Title: Oryza sativa CAD1 – Probable cinnamyl alcohol dehydrogenase 1

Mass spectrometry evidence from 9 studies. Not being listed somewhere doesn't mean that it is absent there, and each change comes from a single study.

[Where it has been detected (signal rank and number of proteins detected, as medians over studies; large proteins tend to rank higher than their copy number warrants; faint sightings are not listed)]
- leaf (Oryza sativa with Magnaporthe oryzae); rank 210 of 2300 (1 study)
- leaf; rank 740 of 6800 (6 studies, 540 to 1500)
- seedling; rank 710 of 4200 (1 study)
- seed; rank 1200 of 6000 (1 study)
- anther; rank 730 of 1700 (1 study)
- shoot; rank 1200 of 4300 (1 study)
- shoot (Oryza sativa with Rhizoctonia solani); rank 1300 of 4300 (1 study)

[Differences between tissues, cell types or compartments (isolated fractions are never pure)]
- seed vs leaf, in Oryza sativa: 1.7x lower (n=3)